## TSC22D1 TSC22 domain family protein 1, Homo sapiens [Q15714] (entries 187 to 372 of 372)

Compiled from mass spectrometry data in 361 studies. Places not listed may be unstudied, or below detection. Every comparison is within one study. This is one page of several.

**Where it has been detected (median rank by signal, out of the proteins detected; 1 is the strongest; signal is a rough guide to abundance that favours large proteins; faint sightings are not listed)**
  anterior lens capsule; rank 3500 of 5500 (1 study)
  SUM159PT cells; rank 3800 of 6200 (2 studies, 2900 to 4700)
  lung endothelial cells; rank 4400 of 8500 (1 study)
  SW1463 cells; rank 4500 of 8600 (1 study)
  SNU-C5 cells (Homo sapiens with Escherichia coli); rank 4600 of 9100 (1 study)
  BLM cells; rank 4200 of 7700 (1 study)
  Jurkat cells; rank 4300 of 8000 (4 studies, 2500 to 5800)
  cholangiocytes; rank 4200 of 7500 (1 study)
  mobilized peripheral blood CD34+ cells; rank 4400 of 8300 (1 study)
  brain endothelial cells; rank 4500 of 8500 (1 study)
  iPSC-derived midbrain progenitor cells; rank 4000 of 6700 (1 study)
  kidney endothelial cells; rank 4500 of 8500 (1 study)
  sperm; rank 3400 of 5000 (3 studies, 2800 to 4000)
  cardiac endothelial cells; rank 4500 of 8400 (1 study)
  MEL202 R625G-DEG cells; rank 4400 of 7900 (1 study)
  LNCaP cells; rank 4700 of 8800 (1 study)
  Huh7 cells; rank 4400 of 7700 (2 studies, 3700 to 5100)
  GAMG cells; rank 4300 of 7400 (1 study)
  endothelial colony forming cells; rank 4600 of 8300 (1 study)
  HaCaT cells (Homo sapiens with Human alphaherpesvirus 1); rank 3800 of 5800 (1 study)
  NCI-H2030 cells; rank 4000 of 6200 (1 study)
  HepG2 cells; rank 4600 of 8200 (5 studies, 3100 to 5100)
  low-grade serous ovarian carcinoma cell lines; rank 3700 of 5500 (1 study)
  Flp-In 293 cells; rank 4500 of 7700 (1 study)
  kidney; rank 4100 of 6400 (1 study)
  K029A cells; rank 4100 of 6300 (1 study)
  RKO cells; rank 4400 of 7300 (3 studies, 2700 to 4400)
  HAP1 cells; rank 4500 of 7600 (5 studies, 4200 to 6000)
  lentoid bodies; rank 4800 of 8700 (1 study)
  BT-549 cells; rank 4400 of 7200 (2 studies, 4000 to 4800)
  induced pluripotent stem cells; rank 4600 of 7900 (8 studies, middle half 4100 to 5000)
  colon goblet cells; rank 4300 of 6800 (1 study)
  HEL92.1.7 cells; rank 4000 of 5800 (1 study)
  A-498 cells; rank 4500 of 7400 (1 study)
  blood outgrowth endothelial cells; rank 4800 of 8300 (1 study)
  gastric cancer cell lines; rank 4600 of 7500 (1 study)
  HEK293 Flp-In cells; rank 4900 of 8400 (1 study)
  kidney tubular epithelial cells; rank 5200 of 9200 (1 study)
  SW1990 cells; rank 4500 of 7000 (1 study)
  THP-1 macrophages (Homo sapiens with Vaccinia virus); rank 4700 of 7200 (1 study)
  MDA-MB-468 cells; rank 4600 of 7000 (2 studies, 2200 to 7000)
  fibroblasts (Homo sapiens with Murine respirovirus); rank 4700 of 7300 (1 study)
  MD55A3 cells; rank 4900 of 7700 (1 study)
  hepatic stellate cells; rank 4500 of 6400 (1 study)
  A431 cells; rank 5000 of 7900 (1 study)
  placenta barrier model; rank 4700 of 7000 (1 study)
  MEG-01 cells; rank 4900 of 7400 (1 study)
  embryoid bodies; rank 4900 of 7200 (1 study)
  HT-1080 cells; rank 5300 of 8500 (2 studies, 4900 to 5700)
  SK-MEL-2 cells; rank 5300 of 8000 (1 study)
  glioblastoma cells; rank 5600 of 8700 (2 studies, 4800 to 6300)
  NCI-H660 cells; rank 5900 of 9500 (1 study)
  leukemic stem/progenitor cells; rank 5400 of 7800 (1 study)
  1321N1 cells; rank 7200 of 11000 (1 study)
  SK-MEL-28 cells; rank 7400 of 11000 (1 study)

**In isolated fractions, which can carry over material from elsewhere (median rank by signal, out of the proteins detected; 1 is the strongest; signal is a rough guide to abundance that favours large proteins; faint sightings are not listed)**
  hippocampus, extracellular vesicles; rank 75 of 870 (1 study)
  prefrontal cortex, extracellular vesicles; rank 87 of 820 (1 study)
  caudate nucleus, extracellular vesicles; rank 95 of 840 (1 study)
  hippocampus, lysis buffer extract; rank 580 of 4300 (1 study)
  hippocampus, RIPA buffer extract; rank 960 of 4200 (1 study)
  iPSC-derived astrocytes, culture medium; rank 840 of 3100 (1 study)
  IMR-90 cells, soluble fraction; rank 1400 of 7100 (1 study)

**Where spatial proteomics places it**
  cytosol; U2OS cells, HEK293 cells, A549 cells
  cytosol, including cytoskeleton; U251 cells

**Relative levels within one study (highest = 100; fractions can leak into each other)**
  BT-549 cells 100, HCC1187 cells 90, HCC1937 cells 84, MCF7 cells 82, down to HCC1569 cells 44
  BT-20 cells 100, MCF7 cells 84, HCC38 cells 75, CAL-51 cells 74, down to T47D cells 46
  BT-549 cells 100, HCC1937 cells 94, MDA-MB-453 cells 88, MDA-MB-231 cells 61, down to HCC2157 cells 28
  foreskin fibroblasts 100, embryoid bodies 52, induced pluripotent stem cells 43
  TANOUE cells 100, KARPAS-45 cells 79, CCRF-HSB-2 cells 77, P12-ICHIKAWA cells 65, down to KOPN-8 cells 17
  SK-N-AS cells 100, HEK293T cells 78, CAL-33 cells 78, Jurkat cells 28
  HLE cells 100, SNU-387 cells 60, PH5CH hepatocytes 51, SNU-182 cells 36, down to PLC/PRF/5 cells 10
  NCI-H2030 cells 100, NCI-H1975 cells 80, MCF7 cells 76, SK-MEL-147 cells 62, down to SK-MEL-2 cells 31
  MIA PaCa-2 cells 100, SW1990 cells 46, Panc 10.05 cells 37, HPAC cells 20, down to AsPC-1 cells 1
  HLE cells 100, SNU-387 cells 59, PH5CH-LTm cells 58, PH5CH cells 51, down to PLC/PRF/5 cells 10
  NCI-H1437 cells culture medium 100, NCI-H1975 cells culture medium 64, NCI-H23 cells culture medium 29
  KURAMOCHI cells 100, NIH:OVCAR-3 cells 47, A2780 cells 33, SK-OV-3 cells 29, down to OVSAHO cells 8
  fractions of neural stem cells: cytosol 100, whole 84, nucleus 34

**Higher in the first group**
  A922500 (DGAT1 inhibitor, 72 h) vs untreated, in human A375 melanoma cells: 2.3x (n=3)
  NS1 G184R vs NS1 G184 virus (F103/M106 background), in human A549 cells: 1.9x (n=6)
  20 µM E2 vs untreated, in human BT474 breast cancer cells: 1.8x (n=4)
  day 25 vs day 0 of differentiation, in human cerebral organoids derived from stem cells: 1.7x (n=4)
  day 43 vs day 0 of differentiation, in human cerebral organoids derived from stem cells: 2.1x (n=4)
  day 70 vs day 0 of differentiation, in human cerebral organoids derived from stem cells: 2.9x (n=4)
  day 120 vs day 0 of differentiation, in human cerebral organoids derived from stem cells: 3.3x (n=4)
  cortical organoids (IDMA medium) vs undifferentiated iPSCs, in 10-week cortical organoids differentiated from human induced pluripotent stem cells vs human induced pluripotent stem cells (UCLiOO017-A-1 line): 2.2x (n=3)
  FBL knockdown vs scrambled control, 96 h, in cultured human cells: 1.5x (n=3)
  YRDC knockdown vs control knockdown, both in high threonine medium, in human GSC456 glioblastoma stem cells: 1.4x (n=4)
  CB039 (24 h) vs DMSO, in human HCT-116 colon cancer cells: 1.6x (n=4)
  CB093 (24 h) vs DMSO, in human HCT-116 colon cancer cells: 1.5x (n=4)
  CSC-enriched spheroids in serum-free 3D culture vs adherent parental cells in serum-containing medium, in human HCT116 colorectal cancer cells: 2.4x (n=3)
  ADAM15 siRNA knockdown vs non-targeting control siRNA, in serum-free conditioned medium of human HTB94 chondrosarcoma cells: 1.6x (n=3)
  Ngn2-induced neurons (18 days) vs hiPSCs, in human hiPSC-derived Ngn2-induced neurons vs human hiPSCs: 2.5x (n=2)
  day 7 of neuronal induction vs undifferentiated iPSCs, in human iPSC-derived cells carrying doxycycline-inducible NGN2, cultured feeder-free: 1.9x (n=3)
  day 14 of neuronal induction vs undifferentiated iPSCs, in human iPSC-derived cells carrying doxycycline-inducible NGN2, cultured feeder-free: 1.6x (n=3)
  day 10 of neuronal differentiation vs undifferentiated iPSCs, in human KOLF2.1J iPSCs differentiated into neurons in culture: 1.8x (n=5)
  day 14 of neuronal differentiation vs undifferentiated iPSCs, in human KOLF2.1J iPSCs differentiated into neurons in culture: 1.9x (n=5)
  day 21 of neuronal differentiation vs undifferentiated iPSCs, in human KOLF2.1J iPSCs differentiated into neurons in culture: 2x (n=5)
  day 28 of neuronal differentiation vs undifferentiated iPSCs, in human KOLF2.1J iPSCs differentiated into neurons in culture: 2.4x (n=5)
  chronic BRAF-inhibitor resistant vs parental, both DMSO-treated, in human K029A melanoma cells: 2.3x (n=3)
  differentiation day 1 (24 h) vs proliferating myoblasts (day -1), in immortalized human KM155C25 skeletal muscle satellite cells: 1.4x (n=3)
  differentiation day 2 (48 h) vs proliferating myoblasts (day -1), in immortalized human KM155C25 skeletal muscle satellite cells: 1.3x (n=3)
  10 nM R1881 vs ethanol vehicle, in human LNCaP cells grown in charcoal-stripped serum medium: 2.2x (n=3)
  day 15 of differentiation vs day 0, wild type, in human LUHMES cells differentiated towards neurons in culture: 2.3x (n=3)
  TGF-β1 (10 days) vs untreated, in human MCF10A cells: 1.4x (n=2)
  FGF2 (24 h) vs control, in human MCF-7 breast cancer cells: 1.6x (n=3)
  PC3 prostate cancer cells vs benign RWPE-1 cells, both in MEM, in human PC3 prostate cancer cells vs human RWPE-1 benign prostate epithelial cells: 1.8x (n=3)
  day 3 vs day 0 of neuronal induction, 2D culture, in human ReNcell neural stem cells differentiated into neurons: 1.6x (n=2)
  day 18 vs day 0 of neuronal induction, 2D culture, in human ReNcell neural stem cells differentiated into neurons: 1.4x (n=2)
  palbociclib 6 days vs 2 days, in human RPE1 cells arrested in G1 with palbociclib: 1.4x (n=3)
  differentiated vs undifferentiated, wild type, in human SH-SY5Y neuroblastoma cells: 2.2x (n=3)
  PMA-differentiated M0 macrophages vs undifferentiated THP-1 monocytes, in PMA-differentiated human THP-1 macrophages vs human THP-1 cells: 2.4x (n=3)
  laminar shear stress vs static, in human umbilical vein endothelial cells (HUVEC) cultured under flow or static conditions: 1.9x (n=4)
  laminar vs oscillatory shear stress, in human umbilical vein endothelial cells (HUVEC) cultured under flow or static conditions: 2.1x (n=4)
  1 nM R1881 for 14 h vs DMSO, in human VCaP prostate cancer cells after 2 days in hormone-deprived medium: 2.5x (n=3)
  1 nM R1881 for 28 h vs DMSO, in human VCaP prostate cancer cells after 2 days in hormone-deprived medium: 2.7x (n=3)

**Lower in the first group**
  influenza A virus infection (18 h) vs mock, in human A549 cells: 2x (n=3)
  adrenocortical tumour vs normal adrenal tissue, in adrenal gland tissue from children: 1.6x (n=32)
  EBV infection (4 days) vs uninfected, in primary B cells isolated from human peripheral blood and cultured: 1.5x (n=3)
  prototypic OROV BeAn infection vs mock, in brain organoids derived from human induced pluripotent stem cells: 1.5x (n=3)
  differentiated cells vs stem cells, in differentiated epithelial cells of human colon organoids grown in vitro vs stem cells of human colon organoids grown in vitro: 2x (n=3)
  gefitinib-resistant HCC827/GR vs parental HCC827, in human HCC827 lung adenocarcinoma cells: 1.6x (n=3)
  BRG1 knockout after 8 months vs early time point, in human HCT116 colorectal cancer cells: 1.8x (n=2)
  MG132 vs DMSO in complete medium, in human HEK293T cells: 1.9x (n=4)
  MLN4924 vs DMSO in complete medium, in human HEK293T cells: 1.5x (n=4)
  MG132 vs DMSO in cysteine-free medium, in human HEK293T cells: 1.9x (n=4)
  day 2 vs day 0 of neuronal differentiation, in H9 human embryonic stem cells differentiating into induced neurons by NGN2 induction: 1.4x (n=2)
  day 4 vs day 0 of neuronal differentiation, in H9 human embryonic stem cells differentiating into induced neurons by NGN2 induction: 1.8x (n=2)
  day 6 vs day 0 of neuronal differentiation, in H9 human embryonic stem cells differentiating into induced neurons by NGN2 induction: 1.3x (n=2)
  iPSC 201B7 vs parental dermal fibroblasts, in human induced pluripotent stem cells 201B7 vs human dermal fibroblasts HDF1388 in culture: 2.1x (n=3)
  JC polyomavirus infection (day 21) vs mock infection, in small extracellular vesicles from the supernatant of human iPSC-derived astrocytes: 1.8x (n=4)
  JC polyomavirus infection (day 28) vs mock infection, in small extracellular vesicles from the supernatant of human iPSC-derived astrocytes: 1.7x (n=4)
  passage 0 vs day 17 of differentiation, in human induced pluripotent stem cells differentiated into keratinocytes in culture: 1.6x (n=5)
  HSV-1 (MOI 0.1, 5 days) vs mock infection, in human iPSC-derived (KOLF2.1J) neurons differentiated for 21 days: 3.9x (n=3)
  HSV-1 (MOI 1, 5 days) vs mock infection, in human iPSC-derived (KOLF2.1J) neurons differentiated for 21 days: 2.1x (n=3)
  day 4 of differentiation vs day 0 iPSCs, in human Ff-I01 iPSCs differentiated into hepatocyte-like cells in 2D culture: 1.6x (n=2)
  day 7 of differentiation vs day 0 iPSCs, in human Ff-I01 iPSCs differentiated into hepatocyte-like cells in 2D culture: 2.1x (n=3)
  day 17 of differentiation vs day 0 iPSCs, in human Ff-I01 iPSCs differentiated into hepatocyte-like cells in 2D culture: 2.8x (n=2)
  day 21 of differentiation vs day 0 iPSCs, in human Ff-I01 iPSCs differentiated into hepatocyte-like cells in 2D culture: 1.9x (n=3)
  basal-out suspension culture vs Matrigel culture, both in differentiation medium for 6 days, in human jejunal enteroids derived from adult stem cells: 2.5x (n=4)
  apical-out suspension culture vs Matrigel culture, both in differentiation medium for 6 days, in human jejunal enteroids derived from adult stem cells: 1.8x (n=4)
  lung tumor vs normal tumor-adjacent tissue, in lung tissue of non-small cell lung cancer patients: 1.5x (n=25)
  palbociclib (7 days) vs DMSO, serum-free medium for the last 24 h, in human MDA-MB-231 breast cancer cells: 1.3x (n=3)
  day 59 duct-like organoids vs day 13 pancreatic progenitors, in pancreatic cells differentiated in vitro from human embryonic stem cell line HUES8: 1.3x (n=3)
  5 uM brequinar (24 h) vs DMSO, in human PaTu-8902 pancreatic cancer cells: 1.3x (n=3)
  500 nM brequinar (7 days) vs DMSO, in human PaTu-8902 pancreatic cancer cells: 1.3x (n=3)
  enlarged cells vs contact-inhibited cells, both in palbociclib for 6 days, in human RPE1 cells arrested in G1 with palbociclib: 1.6x (n=3)
  retinoic acid in 10% FBS for 6 days vs undifferentiated, in human SH-SY5Y neuroblastoma cells: 2x (n=3)
  2 days after wounding vs 1 day after wounding, in full-thickness skin biopsies from leg wounds of healthy older adults: 1.3x (n=14)
  7 days after wounding vs 1 day after wounding, in full-thickness skin biopsies from leg wounds of healthy older adults: 1.4x (n=14)
  MVA infection (12 h) vs mock-infected (12 h), in PMA-differentiated human THP-1 macrophages: 2.4x (n=2)
  MVA infection with cytosine arabinoside (12 h) vs mock-infected (12 h), in PMA-differentiated human THP-1 macrophages: 2.3x (n=2)
  heat-inactivated MVA (12 h) vs mock-infected (12 h), in PMA-differentiated human THP-1 macrophages: 1.4x (n=2)

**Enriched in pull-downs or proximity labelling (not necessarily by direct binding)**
  APEX2-ULK1 vs APEX2 alone, both with non-targeting siRNA, in APEX2 proximity-labelling streptavidin pull-downs from human HEK293 Flp-In T-REx cells: 4x (n=3)
  GFP-NRBP1 pull-down vs wild-type cells (no GFP), untreated, in anti-GFP pull-downs from human HEK293 cells: 100x (n=5, technical repeats)
  GFP-NRBP1 pull-down vs wild-type cells (no GFP), both treated with 0.5 M sorbitol for 30 min, in anti-GFP pull-downs from human HEK293 cells: 64x (n=5, technical repeats)
  APEX2-HspB2 with equimolar HspB3 vs APEX2-NLS control, in streptavidin pull-downs of biotinylated proteins from human HEK293T cells: quantified only in HspB2 + HspB3 equimolar (n=2)
  FLAG-STREP-Elongin-C/MYC-Elongin-B pull-down vs FLAG-STREP empty vector pull-down, in anti-FLAG/STREP affinity purifications from human HEK293T cells: quantified only in Elongin-C bait (n=3)
  BioID2-NRBP1 pull-down vs BioID2 alone, in streptavidin pull-downs of biotinylated proteins from human MDA-MB-231 cells expressing myc-BioID2, grown with biotin: 64x (n=3)
  GFP-WDR34 full-length pull-down vs GFP alone, in anti-GFP pull-downs from human hTERT-RPE1 WDR34-knockout cells stably expressing GFP-tagged proteins: 3x (n=2)
  GFP-WDR34 wild type pull-down vs GFP alone, in GFP-trap pull-downs from human RPE1 WDR34-knockout cells stably expressing GFP-tagged proteins, after DSP cross-linking: 3x (n=3)
  GFP-WDR34 wild type pull-down vs GFP alone, in GFP-Trap pull-downs from human RPE1 WDR34 knockout cells stably expressing GFP-tagged proteins: 4.7x (n=2)
  APEX2-ULK1 wild type vs APEX2 alone, both tethered to mitochondria, in APEX2 proximity-labelling streptavidin pull-downs from human U2OS Flp-In T-REx cells expressing mitochondria-anchored FRB-FIS1: 3.4x (n=3)

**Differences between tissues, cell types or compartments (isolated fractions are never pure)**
  nucleus vs cytosol, resting cells, in Homo sapiens CD4+ T cells: 4.1x lower (n=3)
  membrane/organelle fraction vs cytosol, resting cells, in Homo sapiens CD4+ T cells: 3.1x lower (n=3)
  isolated cerebral vessels vs bulk cortical tissue, in cortical brain tissue of healthy adult humans: 4.5x lower (n=4)
  FOXJ1-positive vs FOXJ1-negative epithelium, in laser-microdissected epithelial cells from human fallopian tube lesions and high-grade serous carcinoma: 1.7x lower (n=25)
  fibroblasts vs iPSCs, in Homo sapiens: 2.3x higher (n=3)
  foreskin fibroblasts vs HS980 embryonic stem cells, in Homo sapiens: 1.5x higher (n=3)
  HepG2 cells vs PH5CH hepatocytes, in Homo sapiens: 4.6x lower (n=3)
  neurites vs somata, wild-type ZNF804A, in Homo sapiens iPSC-derived cortical neurons: 2.4x higher (n=5)
  KURAMOCHI vs OVSAHO cells, in Homo sapiens: 9.8x higher (n=6)
  KURAMOCHI vs NIHOVCAR3 cells, in Homo sapiens: 2x higher (n=6)
  KURAMOCHI vs CAOV3 cells, in Homo sapiens: 6.2x higher (n=6)
  nucleus vs whole cell input, in human neural stem cells: 2.6x lower (n=4)
  nucleus vs cytosol, in human neural stem cells: 3x lower (n=4)
  hSYN1::dTomato+ neurons vs SOX2::EGFP+ progenitors at day 40, in Homo sapiens: 1.4x higher (n=3)
  hSYN1::dTomato+ neurons vs SOX2::EGFP+ progenitors at day 60, in Homo sapiens: 1.3x higher (n=3)
  hSYN1::dTomato+ neurons vs SOX2::EGFP+ progenitors at day 90, in Homo sapiens: 1.3x higher (n=3)
  hSYN1::dTomato+ neurons vs SOX2::EGFP+ progenitors at day 120, in Homo sapiens: 1.9x higher (n=3)
  ductal organoids vs exocrine tissue, in Homo sapiens: quantified only in Ductal organoids (n=2)
  fibroblast-like synoviocytes vs mesenchymal stromal cells, in Homo sapiens: 2.3x lower (n=5)

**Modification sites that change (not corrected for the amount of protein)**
  S414 phosphorylation (Q15714): 10% serum (10 min) vs untreated, in human cardiac myocytes (HCM) in culture: 9.1x higher (n=4)
  S414 phosphorylation (Q15714): PIM3 overexpression vs control, in human liver cancer cells: 1.8x lower (n=3)
  S414 phosphorylation (Q15714): 10% serum (10 min) vs untreated, in human MIA PaCa-2 cells: 2.5x higher (n=4)
  Y997 phosphotyrosine (Q15714): BTK L528W vs wild-type BTK, both DMSO-treated, in human TMD8 lymphoma cells expressing BTK: 1.5x lower (n=2)
  Y997 phosphotyrosine (Q15714): pirtobrutinib vs DMSO in wild-type BTK cells, in human TMD8 lymphoma cells expressing BTK: 2.1x lower (n=2)